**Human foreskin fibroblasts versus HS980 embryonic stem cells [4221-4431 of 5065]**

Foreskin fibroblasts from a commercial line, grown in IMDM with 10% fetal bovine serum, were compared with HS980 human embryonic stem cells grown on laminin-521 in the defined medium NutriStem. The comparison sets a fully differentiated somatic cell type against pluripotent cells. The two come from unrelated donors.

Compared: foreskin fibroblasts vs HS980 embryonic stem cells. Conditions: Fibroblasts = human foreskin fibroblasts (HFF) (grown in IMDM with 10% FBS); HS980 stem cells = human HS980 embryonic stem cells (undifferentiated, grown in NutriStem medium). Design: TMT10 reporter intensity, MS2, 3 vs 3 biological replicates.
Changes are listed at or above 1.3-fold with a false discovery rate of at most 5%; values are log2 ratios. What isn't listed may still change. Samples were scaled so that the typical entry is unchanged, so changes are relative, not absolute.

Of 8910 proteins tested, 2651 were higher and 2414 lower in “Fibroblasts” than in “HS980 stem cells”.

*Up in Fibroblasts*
AP3S1 (AP-3 complex subunit sigma-1): +0.5, 3/3 agree, q=2e-06
SRA1 (Steroid receptor RNA activator 1): +0.5, 3/3 agree, q=0.0001
PTP4A1 (Protein tyrosine phosphatase type IVA 1): +0.5, 3/3 agree, q=3e-06
GCLM (Glutamate--cysteine ligase regulatory subunit): +0.5, 3/3 agree, q=1e-06
IRS2 (Insulin receptor substrate 2): +0.5, 3/3 agree, q=8e-07
IMPACT (Protein IMPACT): +0.5, 3/3 agree, q=1e-05
TMEM245 (Transmembrane protein 245): +0.5, 3/3 agree, q=2e-05
RAB24 (Ras-related protein Rab-24): +0.5, 3/3 agree, q=2e-05
BASP1 (Brain acid soluble protein 1): +0.5, 3/3 agree, q=0.0004
MEIS1 (Homeobox protein Meis1): +0.5, 3/3 agree, q=0.002
TRIM22 (E3 ubiquitin-protein ligase TRIM22): +0.5, 3/3 agree, q=8e-07
MBTPS1 (Membrane-bound transcription factor site-1 protease): +0.5, 3/3 agree, q=0.001
AP2A2 (AP-2 complex subunit alpha-2): +0.5, 3/3 agree, q=1e-05
ARL6IP6 (ADP-ribosylation factor-like protein 6-interacting protein 6): +0.5, 3/3 agree, q=0.001
GDAP2 (Ganglioside-induced differentiation-associated protein 2): +0.5, 3/3 agree, q=3e-05
BCAS4 (Breast carcinoma-amplified sequence 4): +0.5, 3/3 agree, q=0.001
GOLGA5 (Golgin subfamily A member 5): +0.5, 3/3 agree, q=7e-07
BRK1 (Protein BRICK1): +0.5, 3/3 agree, q=2e-05
SSR4 (Translocon-associated protein subunit delta): +0.5, 3/3 agree, q=3e-06
GPSM2 (G-protein-signaling modulator 2): +0.5, 3/3 agree, q=0.001
DHX32 (Putative pre-mRNA-splicing factor ATP-dependent RNA helicase DHX32): +0.5, 3/3 agree, q=2e-06
PTRH1 (Peptidyl-tRNA hydrolase): +0.5, 3/3 agree, q=0.0008
WASF2 (Actin-binding protein WASF2): +0.5, 3/3 agree, q=7e-07
MAP2K2 (Dual specificity mitogen-activated protein kinase kinase 2): +0.5, 3/3 agree, q=6e-06
CAB39 (Calcium-binding protein 39): +0.5, 3/3 agree, q=3e-06
TLN2 (Talin-2): +0.5, 3/3 agree, q=7e-07
SEC14L1 (SEC14-like protein 1): +0.5, 3/3 agree, q=2e-06
EXOG (Nuclease EXOG, mitochondrial): +0.5, 3/3 agree, q=4e-06
PTPN1 (Tyrosine-protein phosphatase non-receptor type 1): +0.5, 3/3 agree, q=8e-07
ACYP1 (Acylphosphatase-1): +0.5, 3/3 agree, q=2e-05
DCAF5 (DDB1- and CUL4-associated factor 5): +0.5, 3/3 agree, q=6e-05
LIG4 (DNA ligase 4): +0.5, 3/3 agree, q=4e-05
RPS6KA3 (Ribosomal protein S6 kinase alpha-3): +0.5, 3/3 agree, q=3e-06
SEC61B (Protein transport protein Sec61 subunit beta): +0.5, 3/3 agree, q=3e-05
AGFG2 (Arf-GAP domain and FG repeat-containing protein 2): +0.5, 3/3 agree, q=0.0001
PRTFDC1 (Phosphoribosyltransferase domain-containing protein 1): +0.5, 3/3 agree, q=6e-07
SAYSD1 (SAYSvFN domain-containing protein 1): +0.5, 3/3 agree, q=0.0002
SDHB (Succinate dehydrogenase [ubiquinone] iron-sulfur subunit, mitochondrial): +0.5, 3/3 agree, q=9e-06
RHOA (Transforming protein RhoA): +0.5, 3/3 agree, q=9e-07
MYO9A (Unconventional myosin-IXa): +0.5, 3/3 agree, q=1e-05
FAM171A1 (Protein FAM171A1): +0.5, 3/3 agree, q=2e-06
MYO18A (Unconventional myosin-XVIIIa): +0.5, 3/3 agree, q=8e-07
SELENOO (Protein adenylyltransferase SelO, mitochondrial): +0.5, 3/3 agree, q=3e-06
CUL4A (Cullin-4A): +0.5, 3/3 agree, q=2e-06
BCAR1 (Breast cancer anti-estrogen resistance protein 1): +0.5, 3/3 agree, q=8e-07
RABGAP1 (Rab GTPase-activating protein 1): +0.5, 3/3 agree, q=8e-07
GNAI2 (Guanine nucleotide-binding protein G(i) subunit alpha-2): +0.5, 3/3 agree, q=8e-07
ENTPD6 (Ectonucleoside triphosphate diphosphohydrolase 6): +0.5, 3/3 agree, q=0.0003
FAF2 (FAS-associated factor 2): +0.5, 3/3 agree, q=8e-07
NCKAP1 (Nck-associated protein 1): +0.5, 3/3 agree, q=7e-07
CAPG (Macrophage-capping protein): +0.5, 3/3 agree, q=8e-07
PIP4P2 (Type 2 phosphatidylinositol 4,5-bisphosphate 4-phosphatase): +0.5, 3/3 agree, q=7e-05
CSK (Tyrosine-protein kinase CSK): +0.5, 3/3 agree, q=8e-07
USP20 (Ubiquitin carboxyl-terminal hydrolase 20): +0.5, 3/3 agree, q=8e-05
RFLNB (Refilin-B): +0.5, 3/3 agree, q=7e-05
C12orf57 (Protein C10): +0.5, 3/3 agree, q=0.0002
DIAPH2 (Protein diaphanous homolog 2): +0.5, 3/3 agree, q=8e-07
TCF12 (Transcription factor 12): +0.5, 3/3 agree, q=0.0004
DENND3 (DENN domain-containing protein 3): +0.5, 3/3 agree, q=3e-05
CALB2 (Calretinin): +0.5, 3/3 agree, q=0.0001
BUD13 (BUD13 homolog): +0.5, 3/3 agree, q=2e-06
SNX19 (Sorting nexin-19): +0.5, 3/3 agree, q=0.0006
SLC25A46 (Mitochondrial outer membrane protein SLC25A46): +0.5, 3/3 agree, q=6e-06
SLC38A2 (Sodium-coupled neutral amino acid symporter 2): +0.5, 3/3 agree, q=3e-05
SWAP70 (Switch-associated protein 70): +0.5, 3/3 agree, q=8e-06
ARHGAP28 (Rho GTPase-activating protein 28): +0.5, 3/3 agree, q=8e-05
TMED10 (Transmembrane emp24 domain-containing protein 10): +0.5, 3/3 agree, q=1e-06
YPEL5 (Protein yippee-like 5): +0.5, 3/3 agree, q=7e-05
GOLGA2 (Golgin subfamily A member 2): +0.5, 3/3 agree, q=1e-05
SHARPIN (Sharpin): +0.5, 3/3 agree, q=5e-06
FAM120B (Constitutive coactivator of peroxisome proliferator-activated receptor gamma): +0.5, 3/3 agree, q=9e-07
ATP11B (Phospholipid-transporting ATPase IF): +0.5, 3/3 agree, q=0.0001
TMCC1 (Transmembrane and coiled-coil domains protein 1): +0.5, 3/3 agree, q=0.0005
ALG5 (Dolichyl-phosphate beta-glucosyltransferase): +0.5, 3/3 agree, q=8e-06
CDC37 (Hsp90 co-chaperone Cdc37): +0.5, 3/3 agree, q=8e-06
SLF2 (SMC5-SMC6 complex localization factor protein 2): +0.5, 3/3 agree, q=0.001
NID2 (Nidogen-2): +0.5, 3/3 agree, q=2e-06
JTB (Protein JTB): +0.5, 3/3 agree, q=2e-06
COPA (Coatomer subunit alpha): +0.5, 3/3 agree, q=8e-07
ARFGEF2 (Brefeldin A-inhibited guanine nucleotide-exchange protein 2): +0.5, 3/3 agree, q=1e-06
NEK1 (Serine/threonine-protein kinase Nek1): +0.5, 3/3 agree, q=0.002
NPHP4 (Nephrocystin-4): +0.5, 3/3 agree, q=0.002
ACTBL2 (Beta-actin-like protein 2): +0.5, 3/3 agree, q=0.008
PBX2 (Pre-B-cell leukemia transcription factor 2): +0.5, 3/3 agree, q=2e-05
STK4 (Serine/threonine-protein kinase 4): +0.5, 3/3 agree, q=1e-06
MYH7/MYH3 (Myosin-7): +0.5, 3/3 agree, q=0.02
MAPK3 (Mitogen-activated protein kinase 3): +0.5, 3/3 agree, q=9e-07
AP2B1 (AP-2 complex subunit beta): +0.5, 3/3 agree, q=2e-06
PTDSS2 (Phosphatidylserine synthase 2): +0.5, 3/3 agree, q=2e-05
SBF1 (Myotubularin-related protein 5): +0.5, 3/3 agree, q=1e-05
TMEM131 (Transmembrane protein 131): +0.5, 3/3 agree, q=0.0004
AP3B1 (AP-3 complex subunit beta-1): +0.5, 3/3 agree, q=2e-06
ATP6V0A1 (V-type proton ATPase 116 kDa subunit a 1): +0.5, 3/3 agree, q=1e-06
IGSF3 (Immunoglobulin superfamily member 3): +0.5, 3/3 agree, q=3e-05
CAMSAP2 (Calmodulin-regulated spectrin-associated protein 2): +0.5, 3/3 agree, q=1e-06
CDIN1 (CDAN1-interacting nuclease 1): +0.5, 3/3 agree, q=0.0002
S100A14 (Protein S100-A14): +0.5, 3/3 agree, q=0.0007
CHMP2A (Charged multivesicular body protein 2a): +0.5, 3/3 agree, q=8e-06
CLCN7 (H(+)/Cl(-) exchange transporter 7): +0.5, 3/3 agree, q=2e-06
SLC2A13 (Proton myo-inositol cotransporter): +0.5, 3/3 agree, q=0.0002
NFATC1 (Nuclear factor of activated T-cells, cytoplasmic 1): +0.5, 3/3 agree, q=0.0007
FKBP1A (Peptidyl-prolyl cis-trans isomerase FKBP1A): +0.5, 3/3 agree, q=1e-06
BCL2L13 (Bcl-2-like protein 13): +0.5, 3/3 agree, q=8e-06
STUB1 (E3 ubiquitin-protein ligase CHIP): +0.5, 3/3 agree, q=1e-06
GATA6 (Transcription factor GATA-6): +0.5, 3/3 agree, q=0.002
DMWD (Dystrophia myotonica WD repeat-containing protein): +0.5, 3/3 agree, q=0.001

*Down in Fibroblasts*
PCDHA11/PCDHA12/PCDHA1/… (Protocadherin alpha-11): -0.4, 3/3 agree, q=0.002
TAF6 (Transcription initiation factor TFIID subunit 6): -0.4, 3/3 agree, q=3e-06
PLCB3 (1-phosphatidylinositol 4,5-bisphosphate phosphodiesterase beta-3): -0.4, 3/3 agree, q=3e-06
FAM221A (Protein FAM221A): -0.4, 3/3 agree, q=0.004
AKAP17A (A-kinase anchor protein 17A): -0.4, 3/3 agree, q=2e-06
ELP3 (Elongator complex protein 3): -0.4, 3/3 agree, q=4e-06
MTMR12 (Myotubularin-related protein 12): -0.4, 3/3 agree, q=2e-05
CORO7-PAM16 (Coronin): -0.4, 3/3 agree, q=3e-06
PET100 (Protein PET100 homolog, mitochondrial): -0.4, 3/3 agree, q=9e-05
CHLSN (Protein cholesin): -0.4, 3/3 agree, q=5e-05
HAUS8 (HAUS augmin-like complex subunit 8): -0.4, 3/3 agree, q=2e-05
QRSL1 (Glutamyl-tRNA(Gln) amidotransferase subunit A, mitochondrial): -0.4, 3/3 agree, q=2e-06
ZNF286A (Zinc finger protein 286A): -0.4, 3/3 agree, q=0.006
TBC1D15 (TBC1 domain family member 15): -0.4, 3/3 agree, q=2e-06
TAF15 (TATA-binding protein-associated factor 2N): -0.4, 3/3 agree, q=0.005
LYN (Tyrosine-protein kinase Lyn): -0.4, 3/3 agree, q=1e-05
SENP3 (Sentrin-specific protease 3): -0.4, 3/3 agree, q=2e-05
ZCCHC9 (Zinc finger CCHC domain-containing protein 9): -0.4, 3/3 agree, q=0.0001
ALG8 (Dolichyl pyrophosphate Glc1Man9GlcNAc2 alpha-1,3-glucosyltransferase): -0.4, 3/3 agree, q=0.03
RBM17 (Splicing factor 45): -0.4, 3/3 agree, q=1e-05
NAA15 (N-alpha-acetyltransferase 15, NatA auxiliary subunit): -0.4, 3/3 agree, q=2e-05
METTL6 (tRNA N(3)-cytidine methyltransferase METTL6): -0.4, 3/3 agree, q=0.006
ZNF512 (Zinc finger protein 512): -0.4, 3/3 agree, q=3e-06
UBAC1 (Ubiquitin-associated domain-containing protein 1): -0.4, 3/3 agree, q=1e-05
PRDM11 (PR domain-containing protein 11): -0.4, 3/3 agree, q=0.002
SKP1 (S-phase kinase-associated protein 1): -0.4, 3/3 agree, q=2e-05
PABPC1 (Polyadenylate-binding protein 1): -0.4, 3/3 agree, q=3e-06
GTPBP4 (GTP-binding protein 4): -0.4, 3/3 agree, q=7e-06
PTGR2 (Prostaglandin reductase 2): -0.4, 3/3 agree, q=3e-05
NECTIN2 (Nectin-2): -0.4, 3/3 agree, q=3e-06
SPAST (Spastin): -0.4, 3/3 agree, q=2e-05
RCHY1 (RING finger and CHY zinc finger domain-containing protein 1): -0.4, 3/3 agree, q=8e-05
CHD6 (Chromodomain-helicase-DNA-binding protein 6): -0.4, 3/3 agree, q=4e-05
IQGAP2 (Ras GTPase-activating-like protein IQGAP2): -0.4, 3/3 agree, q=2e-06
PWP2 (Periodic tryptophan protein 2 homolog): -0.4, 3/3 agree, q=2e-06
TRDMT1 (tRNA (cytosine(38)-C(5))-methyltransferase): -0.4, 3/3 agree, q=0.003
IRF2BPL (Probable E3 ubiquitin-protein ligase IRF2BPL): -0.4, 3/3 agree, q=3e-06
POLR3H (DNA-directed RNA polymerase III subunit RPC8): -0.4, 3/3 agree, q=7e-05
INSYN2B (Protein INSYN2B): -0.4, 3/3 agree, q=4e-05
ZNF33A (Zinc finger protein 33A): -0.4, 3/3 agree, q=0.02
TTLL12 (Tubulin--tyrosine ligase-like protein 12): -0.4, 3/3 agree, q=3e-06
LARP4 (La-related protein 4): -0.4, 3/3 agree, q=3e-06
CRNKL1 (Crooked neck-like protein 1): -0.4, 3/3 agree, q=3e-06
MARVELD2 (MARVEL domain-containing protein 2): -0.4, 3/3 agree, q=0.003
PLS3 (Plastin-3): -0.4, 3/3 agree, q=1e-05
NARS2 (Asparaginyl-tRNA synthetase): -0.4, 3/3 agree, q=6e-06
AGO1 (Protein argonaute-1): -0.4, 3/3 agree, q=3e-06
ANKRD11 (Ankyrin repeat domain-containing protein 11): -0.4, 3/3 agree, q=0.0006
THAP9 (DNA transposase THAP9): -0.4, 3/3 agree, q=0.003
CDC40 (Pre-mRNA-processing factor 17): -0.4, 3/3 agree, q=8e-06
MAN1C1 (Mannosyl-oligosaccharide 1,2-alpha-mannosidase IC): -0.4, 3/3 agree, q=0.005
PCF11 (Pre-mRNA cleavage complex 2 protein Pcf11): -0.4, 3/3 agree, q=3e-06
SFSWAP (Splicing factor, suppressor of white-apricot homolog): -0.4, 3/3 agree, q=3e-06
GTPBP10 (GTP-binding protein 10): -0.4, 3/3 agree, q=3e-05
MELK (Maternal embryonic leucine zipper kinase): -0.4, 3/3 agree, q=0.0002
METTL16 (RNA N(6)-adenosine-methyltransferase METTL16): -0.4, 3/3 agree, q=5e-05
PUS1 (Pseudouridylate synthase 1 homolog): -0.4, 3/3 agree, q=0.0002
AMD1 (S-adenosylmethionine decarboxylase proenzyme): -0.4, 3/3 agree, q=0.0001
PPP6R3 (Serine/threonine-protein phosphatase 6 regulatory subunit 3): -0.4, 3/3 agree, q=6e-06
MRPS31 (Small ribosomal subunit protein mS31): -0.4, 3/3 agree, q=4e-06
PABPC4 (Polyadenylate-binding protein 4): -0.4, 3/3 agree, q=2e-05
REXO4 (RNA exonuclease 4): -0.4, 3/3 agree, q=5e-06
TMA16 (Translation machinery-associated protein 16): -0.4, 3/3 agree, q=3e-05
RAD18 (E3 ubiquitin-protein ligase RAD18): -0.4, 3/3 agree, q=6e-06
FBXO10 (F-box only protein 10): -0.4, 3/3 agree, q=0.04
FBH1 (F-box DNA helicase 1): -0.4, 3/3 agree, q=0.03
CNNM2 (Metal transporter CNNM2): -0.4, 3/3 agree, q=0.0007
CAND2 (Cullin-associated NEDD8-dissociated protein 2): -0.4, 3/3 agree, q=1e-05
HNRNPH2 (Heterogeneous nuclear ribonucleoprotein H2): -0.4, 3/3 agree, q=5e-06
ZNF611 (Zinc finger protein 611): -0.4, 3/3 agree, q=7e-05
DOCK4 (Dedicator of cytokinesis protein 4): -0.4, 3/3 agree, q=0.0001
BRD1 (Bromodomain-containing protein 1): -0.4, 3/3 agree, q=4e-06
MNAT1 (CDK-activating kinase assembly factor MAT1): -0.4, 3/3 agree, q=1e-05
NOM1 (Nucleolar MIF4G domain-containing protein 1): -0.4, 3/3 agree, q=3e-06
SUPT6H (Transcription elongation factor SPT6): -0.4, 3/3 agree, q=3e-06
RFXAP (Regulatory factor X-associated protein): -0.4, 3/3 agree, q=0.0009
NARF (Nuclear prelamin A recognition factor): -0.4, 3/3 agree, q=7e-05
BANF1 (Barrier-to-autointegration factor): -0.4, 3/3 agree, q=8e-05
COX5A (Cytochrome c oxidase subunit 5A, mitochondrial): -0.4, 3/3 agree, q=3e-05
TLE3 (Transducin-like enhancer protein 3): -0.4, 3/3 agree, q=7e-06
RAB11FIP1 (Rab11 family-interacting protein 1): -0.4, 3/3 agree, q=0.006
MRPS12 (Small ribosomal subunit protein uS12m): -0.4, 3/3 agree, q=6e-06
TMEM209 (Transmembrane protein 209): -0.4, 3/3 agree, q=1e-05
FUNDC2 (FUN14 domain-containing protein 2): -0.4, 3/3 agree, q=7e-06
CPXM1 (Probable carboxypeptidase X1): -0.4, 3/3 agree, q=0.0005
PRDM10 (PR domain zinc finger protein 10): -0.4, 3/3 agree, q=0.002
DCP1B (mRNA-decapping enzyme 1B): -0.4, 3/3 agree, q=0.0004
KDF1 (Keratinocyte differentiation factor 1): -0.4, 3/3 agree, q=0.002
PPWD1 (Peptidylprolyl isomerase domain and WD repeat-containing protein 1): -0.4, 3/3 agree, q=4e-06
PSME3IP1 (PSME3-interacting protein): -0.4, 3/3 agree, q=6e-06
RPL12 (Large ribosomal subunit protein uL11): -0.4, 3/3 agree, q=2e-05
CEP78 (Centrosomal protein of 78 kDa): -0.4, 3/3 agree, q=1e-05
KHDC4 (KH homology domain-containing protein 4): -0.4, 3/3 agree, q=1e-05
GABARAPL2 (Gamma-aminobutyric acid receptor-associated protein-like 2): -0.4, 3/3 agree, q=3e-06
CDC42BPG (Serine/threonine-protein kinase MRCK gamma): -0.4, 3/3 agree, q=2e-05
NUP58 (Nucleoporin p58/p45): -0.4, 3/3 agree, q=2e-06
RPL32 (Large ribosomal subunit protein eL32): -0.4, 3/3 agree, q=1e-05
AIMP2 (Aminoacyl tRNA synthase complex-interacting multifunctional protein 2): -0.4, 3/3 agree, q=2e-06
NSUN6 (tRNA (cytosine(72)-C(5))-methyltransferase NSUN6): -0.4, 3/3 agree, q=0.0001
SCAF11 (Protein SCAF11): -0.4, 3/3 agree, q=4e-06
SLU7 (Pre-mRNA-splicing factor SLU7): -0.4, 3/3 agree, q=4e-06
PRR5-ARHGAP8 (PRR5-ARHGAP8 readthrough): -0.4, 3/3 agree, q=2e-05
CGA (Glycoprotein hormones alpha chain): -0.4, 3/3 agree, q=0.005
MRPL15 (Large ribosomal subunit protein uL15m): -0.4, 3/3 agree, q=3e-05
NAE1 (NEDD8-activating enzyme E1 regulatory subunit): -0.4, 3/3 agree, q=9e-06